## MICAL like 2 (MICALL2) in Gallus gallus

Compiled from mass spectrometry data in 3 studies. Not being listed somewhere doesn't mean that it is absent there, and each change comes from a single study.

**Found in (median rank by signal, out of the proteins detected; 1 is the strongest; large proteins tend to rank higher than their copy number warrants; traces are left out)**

- bursa of Fabricius (Gallus gallus with Reticuloendotheliosis virus)	no. 2400 of 5600 (1 study)
- liver	no. 3700 of 5300 (1 study)

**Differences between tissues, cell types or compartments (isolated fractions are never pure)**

- migrasomes (trypsin) vs cell body [Gallus gallus embryo cells]: 1.3x lower (n=2)